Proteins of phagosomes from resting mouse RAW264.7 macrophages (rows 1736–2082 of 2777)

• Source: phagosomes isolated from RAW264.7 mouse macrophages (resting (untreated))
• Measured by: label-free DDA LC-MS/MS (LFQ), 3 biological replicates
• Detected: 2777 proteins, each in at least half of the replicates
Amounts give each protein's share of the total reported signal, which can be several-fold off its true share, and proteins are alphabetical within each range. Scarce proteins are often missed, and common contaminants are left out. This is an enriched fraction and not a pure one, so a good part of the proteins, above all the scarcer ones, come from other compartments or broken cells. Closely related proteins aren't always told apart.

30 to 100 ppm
• Acot9 [Q9R0X4] [usual location: mitochondrion]
• Aifm2 [Q8BUE4] [usual location: lipid droplet and cell membrane]
• Ak2 [Q9WTP6] [usual location: mitochondrion]
• Ak3 [Q9WTP7] [usual location: mitochondrion]
• Aldh16a1 [Q571I9]
• Ankrd26 [Q811D2] [usual location: cytoplasm and cytosol]
• Ap3m1 [Q9JKC8] [usual location: Golgi and cytoplasmic vesicle membrane]
• App [P12023] [usual location: cell membrane and membrane]
• Arl6ip5 [Q8R5J9] [usual location: endoplasmic reticulum and cell membrane]
• Arpc5 [Q9CPW4] [usual location: cytoplasm and cytoskeleton]
• Atp11a [P98197] [usual location: cell membrane and early endosome]
• Bak1 [O08734] [usual location: mitochondrion]
• Cdk5 [P49615] [usual location: nucleus and cytoplasm]
• Col6a1 [Q04857] [usual location: secreted and extracellular space]
• Coro7 [Q9D2V7] [usual location: Golgi and cytoplasmic vesicle]
• Creg1 [O88668] [usual location: secreted]
• Csde1 [Q91W50] [usual location: cytoplasm and stress granule]
• Csf2ra [Q00941] [usual location: membrane]
• Ctdsp1 [P58466] [usual location: nucleus]
• Ctsc [P97821] [usual location: lysosome]
• Cxcl10 [P17515] [usual location: secreted]
• Ddb1 [Q3U1J4] [usual location: cytoplasm and nucleus]
• Dhrsx [Q8VBZ0] [usual location: lipid droplet and secreted]
• Dync1li1 [Q8R1Q8] [usual location: cytoplasm and chromosome]
• Eif2a [Q8BJW6]
• Emc4 [Q9CZX9] [usual location: endoplasmic reticulum]
• Eml4 [Q3UMY5] [usual location: cytoplasm and cytoskeleton]
• Espl1 [P60330] [usual location: cytoplasm and nucleus]
• Fkbp2 [P45878] [usual location: endoplasmic reticulum]
• Fmr1 [P35922] [usual location: cytoplasm and cytoplasmic ribonucleoprotein granule]
• Frmd8 [Q3UFK8] [usual location: cytoplasm and cytosol]
• Gabarapl2 [P60521] [usual location: cytoplasmic vesicle and autophagosome]
• Galk1 [Q9R0N0]
• Grpel1 [Q99LP6] [usual location: mitochondrion]
• Gtf2b [P62915] [usual location: nucleus and chromosome]
• Hcfc1 [Q61191] [usual location: nucleus and cytoplasm]
• Hsd17b11 [Q9EQ06] [usual location: endoplasmic reticulum and lipid droplet]
• Iars1 [Q8BU30] [usual location: cytoplasm and cytosol]
• Imp4 [Q8VHZ7] [usual location: nucleus and nucleolus]
• Itm2c [Q91VK4] [usual location: lysosome and cell membrane]
• Kdm1a [Q6ZQ88] [usual location: nucleus and chromosome]
• Mapre2 [Q8R001] [usual location: cytoplasm and cytoskeleton]
• Mcm6 [P97311] [usual location: nucleus and chromosome]
• Me2 [Q99KE1] [usual location: mitochondrion]
• Morc3 [F7BJB9] [usual location: nucleus and nucleoplasm]
• Mrnip [Q9D1F5] [usual location: nucleus and nucleoplasm]
• Mrpl13 [Q9D1P0] [usual location: mitochondrion]
• Nadk [P58058]
• Ndrg1 [Q62433] [usual location: cytoplasm and cytosol]
• Ndufaf3 [Q9JKL4] [usual location: nucleus and mitochondrion]
• Ndufs4 [Q9CXZ1] [usual location: mitochondrion]
• Nsun5 [Q8K4F6] [usual location: nucleus and nucleolus]
• Nudt21 [Q9CQF3] [usual location: nucleus and cytoplasm]
• Pacsin2 [Q9WVE8] [usual location: cytoplasm and cytoskeleton]
• Paf1 [Q8K2T8] [usual location: nucleus]
• Pak1ip1 [Q9DCE5] [usual location: nucleus and nucleolus]
• Pdlim7 [Q3TJD7] [usual location: cytoplasm and cytoskeleton]
• Phc2 [Q9QWH1] [usual location: nucleus]
• Piezo1 [E2JF22] [usual location: endoplasmic reticulum and cell membrane]
• Prpf18 [Q8BM39] [usual location: nucleus]
• Psmc2 [P46471] [usual location: cytoplasm]
• Pura [P42669] [usual location: nucleus]
• Qars1 [Q8BML9] [usual location: cytoplasm and cytosol]
• Rab4b [Q91ZR1] [usual location: cell membrane and early endosome membrane]
• Rap2c [Q8BU31] [usual location: cytoplasm and recycling endosome membrane]
• Rbm10 [Q99KG3] [usual location: nucleus]
• Rnf20 [Q5DTM8] [usual location: nucleus]
• Rpl34 [Q9D1R9] [usual location: cytoplasm and cytosol]
• Rpp25l [Q99JH1] [usual location: nucleus]
• S100a4 [P07091] [usual location: secreted and nucleus]
• Scpep1 [Q920A5] [usual location: secreted]
• Sec63 [Q8VHE0] [usual location: endoplasmic reticulum]
• Sema4a [Q62178] [usual location: cell membrane]
• Sf3b5 [Q923D4] [usual location: nucleus]
• Shtn1 [Q8K2Q9] [usual location: perikaryon and cell projection]
• Slc35f6 [Q8VE96] [usual location: mitochondrion and lysosome]
• Smarcc2 [Q6PDG5] [usual location: nucleus]
• Smndc1 [Q8BGT7] [usual location: nucleus and cajal body]
• Snu13 [Q9D0T1] [usual location: nucleus and nucleolus]
• Sowahc [Q8C0J6]
• Taf9 [Q8VI33] [usual location: nucleus]
• Timm10 [P62073] [usual location: mitochondrion]
• Timm44 [O35857] [usual location: mitochondrion]
• Tmem144 [Q8VEH0] [usual location: membrane]
• Tmem59 [Q9QY73] [usual location: late endosome membrane and lysosome]
• Uaca [Q8CGB3] [usual location: nucleus and cytoplasm]
• Ube2n [P61089] [usual location: nucleus and cytoplasm]
• Unc119b [Q8C4B4] [usual location: cell projection and cilium]
• Vav1 [P27870]
• Vps37b [Q8R0J7] [usual location: late endosome membrane]
• Vps41 [Q5KU39] [usual location: endosome membrane and late endosome membrane]
• Wbp11 [Q923D5] [usual location: nucleus and cytoplasm]
• Zfand6 [Q9DCH6] [usual location: cytoplasm]

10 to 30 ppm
• Abcb7 [Q61102] [usual location: mitochondrion]
• Abhd17b [Q7M759] [usual location: cell membrane and recycling endosome membrane]
• Acsl1 [P41216] [usual location: mitochondrion and peroxisome]
• Alg5 [Q9DB25] [usual location: endoplasmic reticulum]
• Apbb1ip [Q8R5A3] [usual location: cell membrane and cell projection]
• Apex1 [P28352] [usual location: nucleus and nucleolus]
• Apmap [Q9D7N9] [usual location: membrane]
• Apob [E9Q414] [usual location: cytoplasm and secreted]
• Apoo [Q9DCZ4] [usual location: mitochondrion and endoplasmic reticulum]
• Arf1/Arf3/Arf2 [P84078] [usual location: Golgi and synapse]
• Arhgap1 [Q5FWK3] [usual location: cytoplasm]
• Aven [Q9D9K3] [usual location: endomembrane system]
• Bcat2 [O35855] [usual location: mitochondrion]
• Brk1 [Q91VR8] [usual location: cytoplasm and cytoskeleton]
• Bzw1 [Q9CQC6]
• Capns1 [O88456] [usual location: cytoplasm and cell membrane]
• Carnmt1 [Q80UY1] [usual location: cytoplasm and cytosol]
• Ccar2 [Q8VDP4] [usual location: nucleus and cytoplasm]
• Ccdc12 [Q8R344]
• Ccl2 [P10148] [usual location: secreted]
• Cdk14 [O35495] [usual location: cell membrane and cytoplasm]
• Cdk4 [P30285] [usual location: cytoplasm and nucleus]
• Chmp1a [Q921W0] [usual location: cytoplasm and endosome membrane]
• Chmp1b1/Chmp1b2 [Q99LU0] [usual location: cytoplasm and cytosol]
• Chmp3 [Q9CQ10] [usual location: cytoplasm and cytosol]
• Cisd2 [Q9CQB5] [usual location: endoplasmic reticulum and mitochondrion]
• Cisd3 [B1AR13] [usual location: mitochondrion]
• Clasp1 [Q80TV8] [usual location: cytoplasm and cytoskeleton]
• Clcn5 [Q9WVD4] [usual location: Golgi and endosome membrane]
• Clic4 [Q9QYB1] [usual location: cytoplasm and cytoskeleton]
• Cmas [Q99KK2] [usual location: nucleus]
• Cmtm3 [Q99LJ5] [usual location: membrane]
• Cnp [P16330] [usual location: membrane and melanosome]
• Cope [O89079] [usual location: cytoplasm and Golgi]
• Crtc1 [Q68ED7] [usual location: cytoplasm and nucleus]
• Cstb [Q62426] [usual location: cytoplasm]
• Cyth1 [Q9QX11] [usual location: cell membrane and cytoplasm]
• Dad1 [P61804] [usual location: endoplasmic reticulum]
• Dars1 [Q922B2] [usual location: cytoplasm]
• Ddx46 [Q569Z5] [usual location: nucleus and cajal body]
• Ddx47 [Q9CWX9] [usual location: nucleus and nucleolus]
• Dek [Q7TNV0] [usual location: nucleus]
• Dera [Q91YP3] [usual location: cytoplasm and cytoplasmic granule]
• Dhrs7b [Q99J47] [usual location: endoplasmic reticulum]
• Dip2b [Q3UH60] [usual location: cell projection and dendrite]
• Dock8 [Q8C147] [usual location: cytoplasm and cell membrane]
• Dpm1 [O70152] [usual location: endoplasmic reticulum]
• Dtx2 [Q8R3P2] [usual location: cytoplasm and nucleus]
• Dynlrb1 [P62627] [usual location: cytoplasm and cytoskeleton]
• Edc3 [Q8K2D3] [usual location: cytoplasm and p-body]
• Eed [Q921E6] [usual location: nucleus and chromosome]
• Efr3a [Q8BG67] [usual location: cell membrane and cytoplasm]
• Ehbp1l1 [Q99MS7] [usual location: endosome and recycling endosome]
• Eif3h [Q91WK2] [usual location: cytoplasm]
• Emc2 [Q9CRD2] [usual location: endoplasmic reticulum]
• Ep300 [B2RWS6] [usual location: cytoplasm and nucleus]
• Etfdh [Q921G7] [usual location: mitochondrion]
• Fam32a [Q9CR80] [usual location: nucleus]
• Fcgr3 [P08508] [usual location: cell membrane]
• Fgd3 [O88842] [usual location: cytoplasm and cytoskeleton]
• Fignl1 [Q8BPY9] [usual location: nucleus and cytoplasm]
• Fli1 [P26323] [usual location: nucleus]
• Gcat [O88986] [usual location: mitochondrion and nucleus]
• Gfer [P56213] [usual location: mitochondrion]
• Gfm1 [Q8K0D5] [usual location: mitochondrion]
• Ghitm [Q91VC9] [usual location: mitochondrion]
• Glrx3 [Q9CQM9] [usual location: cytoplasm and cytosol]
• Gng5 [Q80SZ7] [usual location: cell membrane]
• Gns [Q8BFR4] [usual location: lysosome]
• Golga7 [Q91W53] [usual location: Golgi]
• Gpi [P06745] [usual location: cytoplasm and secreted]
• Gpkow [Q56A08] [usual location: nucleus]
• Grn [P28798] [usual location: secreted and lysosome]
• Gsk3b [Q9WV60] [usual location: cytoplasm and nucleus]
• Gsta1/Gsta3/Gsta4 [P13745]
• Gtf2e2 [Q9D902] [usual location: nucleus]
• Gtpbp4 [Q99ME9] [usual location: nucleus and nucleolus]
• Hdac2 [P70288] [usual location: nucleus and cytoplasm]
• Hipk1 [O88904] [usual location: nucleus and cytoplasm]
• Hk3 [Q3TRM8]
• Hspa14 [Q99M31] [usual location: cytoplasm and cytosol]
• Ifi44 [Q8BV66] [usual location: cytoplasm]
• Ifi44l [Q9BDB7] [usual location: cytoplasm]
• Il6st [Q00560] [usual location: cell membrane]
• Iqsec1 [Q8R0S2] [usual location: cytoplasm and nucleus]
• Irf2bp1 [Q8R3Y8] [usual location: nucleus]
• Itfg1 [Q99KW9] [usual location: secreted and membrane]
• Junb [P09450] [usual location: nucleus]
• Kif4 [P33174] [usual location: nucleus and chromosome]
• Kpna3 [O35344] [usual location: cytoplasm and nucleus]
• Ldhb [P16125] [usual location: cytoplasm and mitochondrion]
• Lgalsl [Q8VED9]
• Lig3 [P97386] [usual location: nucleus]
• Lrrc41 [Q8K1C9]
• Lrrc47 [Q505F5]
• Lss [Q8BLN5] [usual location: endoplasmic reticulum]
• Lyrm4 [Q8K215] [usual location: mitochondrion and nucleus]
• Manf [Q9CXI5] [usual location: secreted and endoplasmic reticulum]
• Map2k3 [O09110]
• Mark3/Mark1 [Q03141] [usual location: cell membrane and cell projection]
• Mars1 [Q68FL6] [usual location: cytoplasm and cytosol]
• Mcts1/Mcts2 [Q9DB27] [usual location: cytoplasm]
• Mdh1 [P14152] [usual location: cytoplasm and cytosol]
• Mfsd10 [Q9D2V8] [usual location: nucleus and cell membrane]
• Mlkl [Q9D2Y4] [usual location: cytoplasm and cell membrane]
• Mov10 [P23249] [usual location: cytoplasm and p-body]
• Mphosph10 [Q810V0] [usual location: nucleus and nucleolus]
• Mrpl1 [Q99N96] [usual location: mitochondrion]
• Mrpl19 [Q9D338] [usual location: mitochondrion]
• Mrpl23 [O35972] [usual location: mitochondrion]
• Mrpl40 [Q9Z2Q5] [usual location: mitochondrion]
• Mrpl41 [Q9CQN7] [usual location: mitochondrion]
• Mrpl45 [Q9D0Q7] [usual location: mitochondrion]
• Mrps23 [Q8VE22] [usual location: mitochondrion]
• Mtx1 [P47802] [usual location: mitochondrion]
• Naa50 [Q6PGB6] [usual location: cytoplasm and nucleus]
• Nap1l4 [Q78ZA7] [usual location: nucleus and cytoplasm]
• Naxd [Q9CZ42] [usual location: mitochondrion]
• Ncf2 [O70145] [usual location: cytoplasm]
• Ncor2 [Q9WU42] [usual location: nucleus]
• Ncstn [P57716] [usual location: membrane and cytoplasmic vesicle membrane]
• Ndc1 [Q8VCB1] [usual location: nucleus and nuclear pore complex]
• Ndrg2 [Q9QYG0] [usual location: cytoplasm and perinuclear region]
• Ndufs7 [Q9DC70] [usual location: mitochondrion]
• Necap2 [Q9D1J1] [usual location: cytoplasmic vesicle and clathrin-coated vesicle membrane]
• Nfatc2ip [O09130] [usual location: nucleus and cytoplasm]
• Nfs1 [Q9Z1J3] [usual location: mitochondrion]
• Nhp2 [Q9CRB2] [usual location: nucleus and nucleolus]
• Nisch [Q80TM9] [usual location: cell membrane and cytoplasm]
• Nsfl1c [Q9CZ44] [usual location: nucleus and Golgi]
• Oasl1 [Q8VI94] [usual location: nucleus and nucleolus]
• Osbpl11 [Q8CI95] [usual location: late endosome membrane and Golgi]
• P4ha1 [Q60715] [usual location: endoplasmic reticulum]
• Pak1 [O88643] [usual location: cytoplasm and cell junction]
• Pals2 [Q9JLB0] [usual location: membrane]
• Park7 [Q99LX0] [usual location: cell membrane and cytoplasm]
• Parp14 [Q2EMV9] [usual location: nucleus and cytoplasm]
• Parvg [Q9ERD8] [usual location: cell junction and focal adhesion]
• Pcm1 [Q9R0L6] [usual location: cytoplasm and cytoskeleton]
• Pde2a [Q922S4] [usual location: cytoplasm and mitochondrion]
• Pdlim1 [O70400] [usual location: cytoplasm and cytoskeleton]
• Pgls [Q9CQ60] [usual location: cytoplasm]
• Pik3r4 [Q8VD65] [usual location: late endosome and cytoplasmic vesicle]
• Pitpnb [P53811] [usual location: Golgi and endoplasmic reticulum]
• Pkn2 [Q8BWW9] [usual location: cytoplasm and nucleus]
• Pnkp [Q9JLV6] [usual location: nucleus]
• Pold3 [Q9EQ28] [usual location: cytoplasm and nucleus]
• Ppme1 [Q8BVQ5]
• Ppp2ca/Ppp2cb [P63330] [usual location: cytoplasm and nucleus]
• Pqbp1 [Q91VJ5] [usual location: nucleus and cytoplasmic granule]
• Prdx5 [P99029] [usual location: mitochondrion and cytoplasm]
• Prkacb [P68181] [usual location: cytoplasm and cell membrane]
• Prpf6 [Q91YR7] [usual location: nucleus and nucleoplasm]
• Psmb4 [P99026] [usual location: cytoplasm and nucleus]
• Psmd12 [Q9D8W5]
• Psmd14 [O35593]
• Psmd4 [O35226]
• Pttg1ip [Q8R143] [usual location: cell membrane and cytoplasm]
• Puf60 [Q3UEB3] [usual location: nucleus]
• Purb [O35295] [usual location: nucleus]
• Pwwp3a [Q6DID5] [usual location: nucleus]
• Pxdn [Q3UQ28] [usual location: secreted and extracellular space]
• Pxn [Q8VI36] [usual location: cytoplasm and cytoskeleton]
• Ralbp1 [Q62172] [usual location: cell membrane and cytoplasm]
• Ralgapb [Q8BQZ4]
• Rdh11 [Q9QYF1] [usual location: endoplasmic reticulum]
• Rif1 [Q6PR54] [usual location: nucleus and chromosome]
• Rlim [Q9WTV7] [usual location: nucleus]
• Rnf2/Ring1 [Q9CQJ4] [usual location: nucleus and cytoplasm]
• Rnf220 [Q6PDX6] [usual location: cytoplasm and nucleus]
• Rngtt [O55236] [usual location: nucleus]
• Rpa2 [Q62193] [usual location: nucleus and pml body]
• Rpa3 [Q9CQ71] [usual location: nucleus]
• Rpl10/Rpl10l [Q6ZWV3] [usual location: cytoplasm]
• Rpl23a [P62751] [usual location: cytoplasm and nucleus]
• Rps15a [P62245] [usual location: cytoplasm and nucleus]
• Rps26 [P62855] [usual location: cytoplasm and cytosol]
• Rras [P10833] [usual location: cell membrane]
• Runx1 [Q03347] [usual location: nucleus]
• Sae1 [Q9R1T2] [usual location: nucleus]
• Samd1 [D3YXK1] [usual location: nucleus and chromosome]
• Sav1 [Q8VEB2] [usual location: nucleus and cytoplasm]
• Scarf1 [Q5ND28] [usual location: membrane]
• Scd2/Scd3/Scd1/… [P13011] [usual location: endoplasmic reticulum and microsome membrane]
• Scnm1 [Q8K136] [usual location: nucleus and nucleoplasm]
• Sdc4 [O35988] [usual location: membrane and secreted]
• Sft2d1 [Q5SSN7] [usual location: membrane]
• Skap2 [Q3UND0] [usual location: cytoplasm]
• Skic8 [Q9ERF3] [usual location: nucleus and cytoplasm]
• Slc25a1 [Q8JZU2] [usual location: mitochondrion]
• Slc25a11 [Q9CR62] [usual location: mitochondrion]
• Slc29a1 [Q9JIM1] [usual location: basolateral cell membrane and apical cell membrane]
• Slc38a9 [Q8BGD6] [usual location: lysosome and late endosome membrane]
• Slc44a1 [Q6X893] [usual location: cell membrane and mitochondrion]
• Slc44a2 [Q8BY89] [usual location: cell membrane and mitochondrion]
• Smap2 [Q7TN29] [usual location: cytoplasm]
• Smarcd2 [Q99JR8] [usual location: nucleus]
• Smg6 [P61406] [usual location: nucleus and nucleolus]
• Snrnp40 [Q6PE01] [usual location: nucleus]
• Snrpb/Snrpn [P27048] [usual location: cytoplasm and cytosol]
• Snrpb2 [Q9CQI7] [usual location: nucleus]
• Snx9 [Q91VH2] [usual location: cytoplasmic vesicle membrane and cell membrane]
• Son [Q9QX47] [usual location: nucleus]
• Spart [Q8R1X6] [usual location: cytoplasm and midbody]
• Spast [Q9QYY8] [usual location: membrane and endoplasmic reticulum]
• Spryd7 [Q3TFQ1]
• Srm [Q64674]
• Srsf10 [Q9R0U0] [usual location: nucleus]
• Srsf5 [O35326] [usual location: nucleus]
• Stat1 [P42225] [usual location: cytoplasm and nucleus]
• Stk24/Stk26/Stk25 [Q99KH8] [usual location: cytoplasm and nucleus]
• Stk4 [Q9JI11] [usual location: cytoplasm and nucleus]
• Stx17 [Q9D0I4] [usual location: endoplasmic reticulum and smooth endoplasmic reticulum membrane]
• Stx5 [Q8K1E0] [usual location: endoplasmic reticulum and Golgi]
• Sub1 [P11031] [usual location: nucleus]
• Sumo1 [P63166] [usual location: nucleus and cytoplasm]
• Supt6h [Q62383] [usual location: nucleus]
• Surf4 [Q64310] [usual location: endoplasmic reticulum and Golgi]
• Sypl1 [O09117] [usual location: cytoplasmic vesicle membrane and melanosome]
• Tap2 [P36371] [usual location: endoplasmic reticulum]
• Tcf20 [Q9EPQ8] [usual location: nucleus]
• Tcof1 [O08784] [usual location: nucleus and nucleolus]
• Tdrd3 [Q91W18] [usual location: cytoplasm and nucleus]
• Tfeb [Q9R210] [usual location: nucleus and cytoplasm]
• Thoc5 [Q8BKT7] [usual location: nucleus and cytoplasm]
• Thoc6 [Q5U4D9] [usual location: nucleus]
• Tial1/Tia1 [P70318] [usual location: nucleus and cytoplasm]
• Tigar [Q8BZA9] [usual location: cytoplasm and nucleus]
• Timm9 [Q9WV98] [usual location: mitochondrion]
• Tmco1 [Q921L3] [usual location: endoplasmic reticulum and Golgi]
• Tmem165 [P52875] [usual location: Golgi]
• Tmem87a [Q8BXN9] [usual location: cell membrane and Golgi]
• Tom1 [O88746] [usual location: cytoplasm and endosome membrane]
• Tpd52l2 [Q9CYZ2]
• Tpm4 [Q6IRU2] [usual location: cytoplasm and cytoskeleton]
• Trex1 [Q91XB0] [usual location: nucleus and cytoplasm]
• Trmt1 [Q3TX08] [usual location: mitochondrion and nucleus]
• Tubg1/Tubg2 [P83887] [usual location: cytoplasm and cytoskeleton]
• Tut4 [B2RX14] [usual location: nucleus and cytoplasm]
• Txlna [Q6PAM1]
• Ubl3 [Q9Z2M6] [usual location: cell membrane]
• Ubtd1 [Q91WB7]
• Ugt1a7 [Q6ZQM8] [usual location: endoplasmic reticulum]
• Usp5 [P56399] [usual location: cytoplasm and stress granule]
• Utp6 [Q8VCY6] [usual location: nucleus and nucleolus]
• Vps18 [Q8R307] [usual location: late endosome membrane and lysosome]
• Vps26c [O35075] [usual location: endosome]
• Vps39 [Q8R5L3] [usual location: cytoplasm and lysosome]
• Wasf2 [Q8BH43] [usual location: cytoplasm and cytoskeleton]
• Washc1 [Q8VDD8] [usual location: early endosome membrane and recycling endosome membrane]
• Wdr12 [Q9JJA4] [usual location: nucleus and nucleolus]
• Wdr3 [Q8BHB4] [usual location: nucleus and nucleolus]
• Xpo1 [Q6P5F9] [usual location: cytoplasm and nucleus]
• Zcchc2 [Q69ZB8]